Title: Bacteroides thetaiotaomicron Pyruvate, phosphate dikinase (EC 2.7.9.1) (BT_0644)

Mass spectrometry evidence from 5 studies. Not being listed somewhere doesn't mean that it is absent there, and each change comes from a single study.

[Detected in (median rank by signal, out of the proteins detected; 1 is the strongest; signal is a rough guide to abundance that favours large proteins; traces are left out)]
* cultured cells (Bacteroides thetaiotaomicron with Agathobacter rectalis)	#130 of 2000 (1 study)
* cultured cells	#150 of 1900 (4 studies, 37 to 640)

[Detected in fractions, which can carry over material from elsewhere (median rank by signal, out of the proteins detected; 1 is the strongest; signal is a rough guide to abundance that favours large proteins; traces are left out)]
* cultured cells, membranes	#760 of 3200 (1 study)

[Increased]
* Bacteroides thetaiotaomicron VPI-5482 cultures in minimal medium | egg-white protein vs glucose as sole carbon source | 4.8× (n=3)
* Bacteroides thetaiotaomicron VPI-5482 cultures in minimal medium | mucin vs glucose as sole carbon source | 6.6× (n=3)
* Bacteroides thetaiotaomicron VPI-5482 cultures in minimal medium | soy protein vs glucose as sole carbon source | 6× (n=3)
* Bacteroides thetaiotaomicron VPI-5482 cultures in minimal medium | yeast protein vs glucose as sole carbon source | 6.1× (n=3)
* whole cells of Bacteroides thetaiotaomicron VPI-5482 | ppGpp0 in rokA deletion vs rokA deletion alone | 1.7× (n=5)

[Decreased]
* whole cells of Bacteroides thetaiotaomicron VPI-5482 | BT1221 (G6PDH) deletion vs wild type | 3.2× (n=6)